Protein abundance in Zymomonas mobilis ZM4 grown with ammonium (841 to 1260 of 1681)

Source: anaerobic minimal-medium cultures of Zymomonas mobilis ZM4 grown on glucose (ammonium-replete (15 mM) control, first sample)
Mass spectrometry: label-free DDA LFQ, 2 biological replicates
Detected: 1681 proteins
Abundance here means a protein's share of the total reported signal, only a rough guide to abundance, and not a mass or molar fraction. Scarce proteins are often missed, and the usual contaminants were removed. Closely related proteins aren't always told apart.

Rank	Id	Protein	Amount (ppm)
841	ZMO0002	Aminotransferase class I and II	110
842	ZMO1307	Fumarate hydratase class I	110
843	ZMO1319	Tetratricopeptide repeat protein	110
844	dapE	Succinyl-diaminopimelate desuccinylase	110
845	ZMO1710	Signal peptidase I	110
846	anmK	Anhydro-N-acetylmuramic acid kinase	110
847	ZMO1174	Surface antigen (D15)	110
848	ZMO0694	YfdX protein	100
849	ZMO1462	Thiamine pyrimidine synthase	100
850	ZMO1890	Mitochondrial processing peptidase-like protein	100
851	ZMO1071	MiaB-like tRNA modifying enzyme	100
852	ZMO1610	Uncharacterized protein	100
853	ZMO0419	Phospholipid/glycerol acyltransferase	100
854	ZMO0482	Fructose-1,6-bisphosphatase	100
855	ZMO1098	DNA 3'-5' helicase	100
856	ZMO1331	MscS Mechanosensitive ion channel	100
857	ZMO1590	ABC transporter related protein	100
858	ZMO1364	Coproporphyrinogen-III oxidase	100
859	ZMOp221		100
860	ZMO0143	ABC transporter related protein	100
861	dgtP	Deoxyguanosinetriphosphate triphosphohydrolase-like protein	100
862	ddh	2-hydroxyacid dehydrogenase homolog	100
863	ZMO1484	UvrD/REP helicase	100
864	ZMO0297	CNNM transmembrane domain-containing protein	100
865	ZMO0644	Flagellar motor switch protein FliN	100
866	gntP	Gluconate permease	99
867	ZMO1203		99
868	ZMO0107	MobA-like NTP transferase domain-containing protein	99
869	ZMO1404	RNA polymerase, sigma-24 subunit, ECF subfamily	99
870	xseA	Exodeoxyribonuclease 7 large subunit	98
871	ZMO1268	DNA-binding MarR family transcriptional regulator	98
872	ZMO1673	Aldo/keto reductase	97
873	rlmE	Ribosomal RNA large subunit methyltransferase E	97
874	ZMO1576	Short-chain dehydrogenase/reductase SDR	96
875	rbfA	Ribosome-binding factor A	96
876	ZMO1318	Thymidylate kinase	96
877	rsmA	Ribosomal RNA small subunit methyltransferase A	96
878	ZMO1810		96
879	hisI	Phosphoribosyl-AMP cyclohydrolase	94
880	ZMO0256		94
881	ZMO1748	Transcriptional regulator, ArsR family	94
882	panC	Pantothenate synthetase	94
883	ZMO0606	Flagellar protein FlgJ N-terminal domain-containing protein	94
884	ZMO0961	Cytochrome c class I	93
885	uvrB	UvrABC system protein B	93
886	nrdR	Transcriptional repressor NrdR	93
887	ZMO1542	Single-stranded DNA-binding protein	93
888	ZMO1158	Aspartate racemase	93
889	ZMO0836		93
890	ZMO1086	Glucanase	92
891	ZMO0643	Flagellar motor switch protein FliM	92
892	ZMO1581	Antibiotic biosynthesis monooxygenase	91
893	ZMO0231	Uncharacterized protein	91
894	ZMO1962	histidine kinase	90
895	ZMO1068	Preprotein translocase subunit SecD	90
896	ZMO0609	Flagellar basal-body rod protein FlgG	90
897	ZMO1406	Alpha/beta hydrolase fold protein	89
898	ZMO0664	Dicarboxylate transport domain-containing protein	89
899	ZMO1215	Anti-sigma factor NepR domain-containing protein	89
900	ZMO0070	Glutaredoxin, GrxB family	89
901	ZMO1561	Short-chain dehydrogenase/reductase SDR	89
902	ZMO0465		88
903	ZMO1602	Acyl-CoA:diacylglycerol acyltransferase	87
904	trmB	tRNA (guanine-N(7)-)-methyltransferase	87
905	ZMO1669		87
906	sacB	Levansucrase	87
907	ZMOp111		87
908	ZMO0079	Response regulator receiver protein	87
909	ZMO0164	Cell division and transport-associated protein TolA	87
910	ZMO0625	Cobyrinic acid ac-diamide synthase	87
911	ZMO0626	RNA polymerase, sigma 28 subunit, FliA/WhiG	86
912	ZMO0139	Aminoglycoside phosphotransferase	86
913	rimM	Ribosome maturation factor RimM	86
914	ZMO1320	Fmu (Sun) domain protein	84
915	ZMO1265	Metal-binding protein	84
916	ZMO0174	SnoaL	84
917	ZMO0114	Glutamine amidotransferase of anthranilate synthase	83
918	ZMO1197		83
919	ZMOp339		83
920	ZMO1294	Sugar isomerase (SIS)	83
921	ZMO0805	NLP/P60 protein	82
922	ZMO1285	Glucose-methanol-choline oxidoreductase	82
923	ZMO0767	Uncharacterized protein	82
924	ZMOp223		82
925	ZMO0283	Efflux pump membrane transporter	81
926	ZMO1081	CobQ/CobB/MinD/ParA nucleotide binding domain-containing protein	81
927	rnc	Ribonuclease 3	81
928	ZMO1553		81
929	ZMO1815	TonB-dependent siderophore receptor	81
930	ZMO1055	Diguanylate cyclase/phosphodiesterase	81
931	ZMO0226	Short-chain dehydrogenase/reductase SDR	80
932	ZMO0780	RND efflux system, outer membrane lipoprotein, NodT family	80
933	ZMO0205	NAD-dependent epimerase/dehydratase	80
934	ZMO0963	Transcriptional regulator, TetR family	80
935	ZMO0758	Isochorismatase hydrolase	80
936	ZMO1688	Folate-binding protein YgfZ	79
937	ZMO0215	5-formyltetrahydrofolate cyclo-ligase	79
938	ZMO1432	Fusaric acid resistance protein conserved region	78
939	ZMO1869	Ribonuclease I-like protein	78
940	ZMO1057	GCN5-related N-acetyltransferase	78
941	ZMO0361	Transporter	78
942	ZMO1401	Exodeoxyribonuclease III Xth	77
943	ZMO0444	Lipolytic protein G-D-S-L family	77
944	ZMO1005	Methyltransferase	77
945	ZMOp231		77
946	ZMO0346	Ammonium transporter	77
947	ZMO1790	ABC transporter related protein	77
948	ZMO1127	tRNA-dihydrouridine synthase	76
949	ZMO1966	DUF4062 domain-containing protein	76
950	ZMO1495	Corrinoid adenosyltransferase	76
951	ZMO0236	Iron-sulfur cluster carrier protein	76
952	ZMO1848	Periplasmic binding protein	76
953	ZMO1149	Zinc metalloprotease	75
954	ZMO0597	Uncharacterized protein	75
955	ZMO0001	TonB-dependent receptor plug	75
956	ZMO1622		75
957	ZMO0651	Flagellar hook-associated protein 2	75
958	ZMOp308		75
959	mnmE	tRNA modification GTPase MnmE	74
960	ZMO0801	Secretion protein HlyD family protein	74
961	ZMO1006	dihydropteroate synthase	74
962	ZMO1386	5-bromo-4-chloroindolyl phosphate hydrolysis protein	74
963	ZMO1826	Nitrogenase iron-molybdenum cofactor biosynthesis protein NifE	74
964	ZMO0850	Sigma54 specific transcriptional regulator, Fis family	73
965	ZMO1772	NAD(P)H quinone oxidoreductase, PIG3 family	73
966	ZMO1017	ABC transporter related protein	73
967	ZMO0068	Sel1 domain protein repeat-containing protein	73
968	ZMO1179	Uncharacterized RNA methyltransferase ZMO1179	73
969	ZMO0219	Helicase domain protein	72
970	ZMOp340		72
971	ZMO0907	Glucans biosynthesis glucosyltransferase H	72
972	ZMO0825	Peptidoglycan glycosyltransferase	72
973	ZMO1183	TPR repeat-containing protein	72
974	ZMO0904	beta-galactosidase	71
975	ZMO0746	SH3-like domain-containing protein	71
976	rpoH	RNA polymerase sigma factor RpoH	71
977	ZMO1084	Cyclic di-GMP-binding protein	71
978	panB2	3-methyl-2-oxobutanoate hydroxymethyltransferase 2	71
979	ZMOp104		70
980	ZMO0621	Negative regulator of flagellin synthesis	70
981	ZMO0286	26 kDa periplasmic immunogenic protein	70
982	ZMO1506	Uncharacterized protein	70
983	ZMO1986	TonB-dependent receptor plug	69
984	ZMO1641	DUF4136 domain-containing protein	69
985	ZMO0561	TonB-dependent receptor plug	69
986	ZMO0613	Flagellar basal-body rod protein FlgC	69
987	ZMO1186	Lytic transglycosylase catalytic	68
988	ZMO0864	Cytidine deaminase	68
989	ZMO0223	Putative auto-transporter adhesin head GIN domain-containing protein	68
990	ZMO1967	beta-lactamase	68
991	ZMO0050	Transcriptional regulator, LysR family	68
992	dnaA	Chromosomal replication initiator protein DnaA	68
993	ZMO1723	Purine nucleoside phosphorylase	67
994	ZMO0685	CRISPR-associated protein, Csy4 family	67
995	ZMO1015	ABC-type transport auxiliary lipoprotein component domain-containing protein	67
996	ZMO1171	beta-N-acetylhexosaminidase	66
997	ZMO0882	Methyl-accepting chemotaxis sensory transducer	66
998	ZMO0951	coproporphyrinogen oxidase	66
999	ZMO1922	Capsule polysaccharide biosynthesis protein	66
1000	ZMO0306	Glycosyl transferase group 1	66
1001	ZMO0962	N-acetylglucosamine-6-phosphate deacetylase	66
1002	tsaD	tRNA N6-adenosine threonylcarbamoyltransferase	66
1003	ZMO0030	Glyoxalase/bleomycin resistance protein/dioxygenase	65
1004	tyrC	Cyclohexadienyl dehydrogenase	65
1005	ZMO1683	L-asparaginase, type II	65
1006	ZMO1287	Glycosyl transferase group 1	65
1007	ZMO1554	Ribosomal RNA small subunit methyltransferase E	65
1008	ZMO1976	Secreted protein	64
1009	coaD	Phosphopantetheine adenylyltransferase	64
1010	ZMO1059	dihydroneopterin aldolase	64
1011	ZMO1341	Metalloprotease	64
1012	ZMO1311		64
1013	ZMO1352	Inner membrane protein YbhL	64
1014	ZMO1277		63
1015	ZMO1243	Uncharacterized protein ZMO1243	63
1016	nadK	NAD kinase	63
1017	ZMO0888	Resolvase domain protein	63
1018	ZMO0039		62
1019	truB	tRNA pseudouridine synthase B	62
1020	ccmE	Cytochrome c-type biogenesis protein CcmE	62
1021	ZMO1325	Nucleotide-binding protein ZMO1325	62
1022	ZMOp204		62
1023	ZMO1013	dTTP/UTP pyrophosphatase	61
1024	ZMO0057	Phage protein	61
1025	ZMO1874	BolA family protein	61
1026	ZMO0276	OstA family protein	60
1027	ZMO1090		60
1028	ZMO0675	Transcriptional regulator, LysR family	60
1029	ZMO1998		60
1030	ZMO0351	DNA helicase	59
1031	ZMOp434		59
1032	ZMO1918		59
1033	ZMO1301	WavE lipopolysaccharide synthesis	59
1034	ZMO1654		59
1035	ZMO1541	Ferrous iron transport protein B	58
1036	ZMO1485	Deoxyguanosinetriphosphate triphosphohydrolase	58
1037	ZMO0562	Aminotransferase class I and II	58
1038	ZMO2014	Uncharacterized protein	57
1039	metXA	Homoserine O-acetyltransferase	57
1040	ZMO1530	KpsF/GutQ family protein	57
1041	ZMO1260	TonB-dependent receptor	57
1042	ZMO0445	SGNH hydrolase-type esterase domain-containing protein	56
1043	ZMO1753	ferredoxin--NADP(+) reductase	56
1044	ZMO0785	Putative pre-16S rRNA nuclease	56
1045	ZMO0352	CDP-glycerol:poly(Glycerophosphate) glycerophosphotransferase	56
1046	ZMO1194	DNA protecting protein DprA	55
1047	ZMO1261	Extracellular solute-binding protein family 3	55
1048	ZMO0110	Glycosyl transferase family 2	55
1049	ZMO1125	histidine kinase	55
1050	ZMO1808	Uncharacterized protein	55
1051	ZMO0920	C-type lysozyme inhibitor domain-containing protein	55
1052	ZMOp409		55
1053	rmuC	DNA recombination protein RmuC homolog	55
1054	ZMO0859	Cysteine desulfurase	54
1055	ZMO0877	Uncharacterized protein	54
1056	ZMO0031	TonB-dependent receptor	54
1057	ZMO0759		54
1058	grp	Glutamate uptake regulatory protein	54
1059	ZMO1118	Glutathione S-transferase domain protein	53
1060	ZMO0305	Stress responsive alpha-beta barrel domain protein	53
1061	ZMO0124	ATPase-like protein	53
1062	ZMO1463	TonB-dependent receptor	53
1063	ZMO1875	Aldolase	53
1064	ZMO1917	8-amino-7-oxononanoate synthase	53
1065	ZMO1284	Gluconate 2-dehydrogenase (Acceptor)	53
1066	ZMO0285	RND efflux system, outer membrane lipoprotein, NodT family	52
1067	ZMOp129		52
1068	ftsQ	Cell division protein FtsQ	52
1069	hisB	Imidazoleglycerol-phosphate dehydratase	52
1070	ZMO0846	Sodium/hydrogen exchanger	52
1071	ZMO0387	Phage major head protein	52
1072	ZMO0919	diguanylate cyclase	52
1073	ZMO0082	Chemotaxis protein methyltransferase	52
1074	sacC	Extracellular sucrase	51
1075	ZMO0909	Glycosyl transferase group 1	50
1076	ZMO0459	Lipoprotein releasing system, transmembrane protein, LolC/E family	50
1077	ZMO1026	Uncharacterized protein	50
1078	ZMO0037	PTS IIA-like nitrogen-regulatory protein PtsN	50
1079	ZMO0021	4Fe-4S ferredoxin-type domain-containing protein	50
1080	ZMO1781	MscS Mechanosensitive ion channel	50
1081	ZMO1699	Exodeoxyribonuclease III Xth	50
1082	ZMO0505	Uncharacterized RNA pseudouridine synthase ZMO0505	50
1083	ZMO0116	Transcriptional regulator, BadM/Rrf2 family	50
1084	ZMO0013	dITP/XTP pyrophosphatase	50
1085	ZMO1728	Uncharacterized protein	50
1086	ZMO0868	Hopene-associated glycosyltransferase HpnB	49
1087	ZMO1018	Phospholipid/cholesterol/gamma-HCH transport system permease protein	49
1088	ZMO0393	Uncharacterized protein	49
1089	ZMO0798	RND efflux system, outer membrane lipoprotein, NodT family	49
1090	ZMO1402	Iron-sulfur cluster assembly accessory protein	49
1091	ZMO0085	Methyl-accepting chemotaxis sensory transducer	49
1092	shc	Squalene--hopene cyclase	49
1093	ZMO0160	Thioesterase superfamily protein	49
1094	ZMO1121	Transcriptional regulator, MerR family	48
1095	miaA	tRNA dimethylallyltransferase	48
1096	glnD	Bifunctional uridylyltransferase/uridylyl-removing enzyme	48
1097	ZMO0988	DUF465 domain-containing protein	48
1098	ZMO0659	HAD-superfamily subfamily IB hydrolase, TIGR01490	48
1099	ZMO1497	Amino acid permease-associated region	47
1100	ZMO1880	Uncharacterized protein	47
1101	ZMO1887	Isochorismatase hydrolase	47
1102	ZMO1473	Uncharacterized protein	47
1103	ZMO0043	Nucleoside triphosphate pyrophosphatase	47
1104	ZMOp405		47
1105	ZMO0301	PepSY-associated TM helix domain protein	46
1106	ZMO0642	Flagellar protein FliL	46
1107	ZMO1549	BolA family protein	46
1108	ZMO0011	RiboL-PSP-HEPN domain-containing protein	46
1109	ZMO0786	Membrane bound FAD containing D-sorbitol dehydrogenase	46
1110	ZMO1958	Uncharacterized protein	46
1111	ZMO0610	Flagellar basal-body rod protein FlgF	46
1112	aroK	Shikimate kinase	46
1113	ZMO1704	Peptidase S16 lon domain protein	45
1114	ZMO1455	Resolvase domain protein	45
1115	ZMO1276	Uncharacterized protein	45
1116	ZMO0173	Cell division protein ZapA	45
1117	ZMO0706		45
1118	lolD	Lipoprotein-releasing system ATP-binding protein LolD	45
1119	ZMO1326	PTS system fructose subfamily IIA component	45
1120	ZMO1466	Alpha/beta hydrolase fold protein	44
1121	ZMO0429	Iron-sulfur cluster assembly accessory protein	44
1122	ZMO1834	Cysteine desulfurase	44
1123	ZMO1739	Signal transduction histidine kinase, LytS	44
1124	ZMO1433	DNA-directed DNA polymerase	44
1125	ZMO1915		43
1126	ZMO0430	Pyrimidine 5'-nucleotidase	43
1127	ZMOp239		43
1128	ZMO1840	Isochorismatase hydrolase	43
1129	ZMOp109		43
1130	ZMO0476	Riboflavin biosynthesis protein RibD	43
1131	ZMO1634	Smr protein/MutS2	43
1132	ZMO1903	Hydroxymethylbilane synthase	43
1133	ZMO0507	Protein ZMO0507	43
1134	ZMO1984	Aldo/keto reductase	43
1135	ZMO0614	Flagellar basal body rod protein FlgB	42
1136	ZMO1969	Sel1 domain protein repeat-containing protein	42
1137	tdk	Thymidine kinase	42
1138	ZMO1041	NUDIX hydrolase	42
1139	ZMO2006		42
1140	ZMO0952		42
1141	ZMO0314	Cardiolipin synthase	42
1142	pth	Peptidyl-tRNA hydrolase	41
1143	ZMO0910	ABC transporter related protein	41
1144	ZMO1644	DEAD/DEAH box helicase domain protein	41
1145	ZMO0495	Translocation and assembly module TamB C-terminal domain-containing protein	41
1146	ZMO0121	Replication-associated recombination protein A	41
1147	ZMO0940	Transcriptional regulator, MarR family	41
1148	ZMO0137	Sel1 domain protein repeat-containing protein	40
1149	ZMO0873	Hopanoid-associated phosphorylase	40
1150	ZMO1769	Lipoprotein	40
1151	ZMO0922	Helix-turn-helix domain-containing protein	40
1152	ZMO1820	Nitrogen fixation protein FixT	40
1153	ZMO1306	Hemolysin A	40
1154	ZMO0224	Methionine biosynthesis protein MetW	40
1155	ZMO1248	DUF3617 family protein	40
1156	ZMO1766	Mg2 transporter protein CorA family protein	40
1157	ZMO1801	Integration host factor subunit beta	40
1158	ZMO0401	Diguanylate cyclase/phosphodiesterase	40
1159	ZMO0122	Uncharacterized protein	39
1160	ZMO1814		39
1161	ZMO0190	Transcriptional regulator, RpiR family	39
1162	ZMO0984	Peptidase M23	39
1163	mutM	Formamidopyrimidine-DNA glycosylase	39
1164	ZMOp407		38
1165	ZMO1877	Glutamine cyclotransferase	38
1166	ZMO1129	Uncharacterized protein	38
1167	trmD	tRNA (guanine-N(1)-)-methyltransferase	38
1168	ZMOp215		38
1169	ZMO1872	DUF4230 domain-containing protein	38
1170	atpB	ATP synthase subunit a	38
1171	ZMO1932	Uncharacterized protein	38
1172	lipB	Octanoyltransferase	37
1173	aat	Leucyl/phenylalanyl-tRNA--protein transferase	37
1174	ZMO0497		37
1175	ZMO0711	ATPase involved in DNA replication initiation	37
1176	ZMO0928	Peptidase S58 DmpA	37
1177	ZMO1273	Amidohydrolase 3	37
1178	ZMO1365	diguanylate cyclase	36
1179	ZMO1806	Acetyltransferase	36
1180	ZMO0631	Sigma54 specific transcriptional regulator, Fis family	36
1181	ZMO1162	histidine kinase	36
1182	ZMO1164	Phosphate regulon transcriptional regulatory protein PhoB	36
1183	ZMO1788	Uncharacterized protein	36
1184	ZMO1091	DNA polymerase III, delta prime subunit	36
1185	ZMO0601	histidine kinase	36
1186	ZMO0508	GCN5-related N-acetyltransferase	36
1187	ZMO0915	P-type Cu(+) transporter	36
1188	ZMO0197	Penicillin-binding protein 1A	36
1189	ZMO1393	Permease YjgP/YjgQ family protein	35
1190	ZMO0315	C-type lysozyme inhibitor domain-containing protein	35
1191	ZMO1449	Mannitol dehydrogenase domain protein	35
1192	ZMO1403	Peptidase M23	35
1193	ZMO0658	Peptidase M20	35
1194	ZMO0770	Magnesium transporter MgtE	35
1195	ZMO0399	Peptidase S74 domain-containing protein	35
1196	ZMO1813		35
1197	ZMO1804	Amino acid permease-associated region	35
1198	ZMO1997	Protoporphyrinogen IX oxidase	35
1199	ZMO1381	Aminoglycoside phosphotransferase	35
1200	ZMO0341	Short-chain dehydrogenase/reductase SDR	34
1201	ZMOp208		34
1202	rluD	Ribosomal large subunit pseudouridine synthase D	34
1203	ZMO1231	Single-stranded-DNA-specific exonuclease RecJ	34
1204	ZMO1660	Rap1a immunity protein domain-containing protein	33
1205	ZMO1207	Nitrilase/cyanide hydratase and apolipoprotein N-acyltransferase	33
1206	ZMO1668	Disulfide bond formation protein DsbB	33
1207	ZMO0747	DUF3617 family protein	33
1208	ZMO0509	Uncharacterized protein	32
1209	ZMO0133	Sel1 domain protein repeat-containing protein	32
1210	coaX	Type III pantothenate kinase	31
1211	ZMO1080	Uncharacterized protein	31
1212	ZMO0695	Uncharacterized protein	31
1213	acpS	Holo-[acyl-carrier-protein] synthase	31
1214	ZMO1625		31
1215	ZMO1232	Glycosyl transferase group 1	31
1216	ZMO1547	Transcriptional regulator, TetR family	31
1217	ZMO1020	ornithine decarboxylase	30
1218	ZMO0683	CRISPR-associated protein, Csy2 family	30
1219	ZMO0902	TonB-dependent receptor	30
1220	ZMO0939	Guanine deaminase	30
1221	ZMOp203		30
1222	ZMO0258	histidine kinase	30
1223	ZMO1536	ATPase involved in DNA repair	30
1224	ZMO1662		30
1225	ZMO0022	Cysteine-rich domain-containing protein	30
1226	ZMO1829	Nitrogen fixation protein	30
1227	ZMO0958	Cytochrome c1	29
1228	ZMO0356	Cell shape-determining protein MreC	29
1229	ZMOp332		29
1230	ZMO1563	Salt-induced outer membrane protein	29
1231	ZMO1322	Two component transcriptional regulator, winged helix family	29
1232	ZMO0092	Uncharacterized protein	29
1233	ZMOp334		29
1234	ZMO1734	CDP-glycerol:poly(Glycerophosphate) glycerophosphotransferase	29
1235	ZMO1064	Phage shock protein B	29
1236	coaE	Dephospho-CoA kinase	29
1237	ZMO1490	Outer membrane protein beta-barrel domain-containing protein	29
1238	ZMO1821	SIR2-like domain-containing protein	29
1239	ZMO0710	DUF2066 domain-containing protein	29
1240	ZMO0060	Uncharacterized protein	29
1241	ZMO1743	Bis(5'nucleosyl)-tetraphosphatase, ApaH	29
1242	ZMOp202		28
1243	ZMO0255	Type I secretion membrane fusion protein, HlyD family	28
1244	sacA	Sucrose-6-phosphate hydrolase	28
1245	ZMO1992	Carboxymethylenebutenolidase	28
1246	ZMO2007	DUF2155 domain-containing protein	28
1247	hemH	Ferrochelatase	28
1248	ZMO0777	Beta-lactamase domain protein	28
1249	ZMO1391	Diacylglycerol kinase catalytic region	28
1250	ZMO0253	Type I secretion outer membrane protein, TolC family	28
1251	ZMO0736	Biotin carboxyl carrier protein of acetyl-CoA carboxylase	28
1252	ZMO1989	Methylated-DNA/protein-cysteine methyltransferase	28
1253	ZMO0359	Penicillin-binding protein 2	28
1254	ZMO1884		27
1255	ruvA	Holliday junction branch migration complex subunit RuvA	27
1256	ZMO1750	Proteinase inhibitor I42 chagasin domain-containing protein	27
1257	ZMO1012	Uncharacterized protein	27
1258	ZMO1679	AMP nucleosidase	27
1259	ZMO0548	histidine kinase	27
1260	ZMO2028	Ferredoxin III	27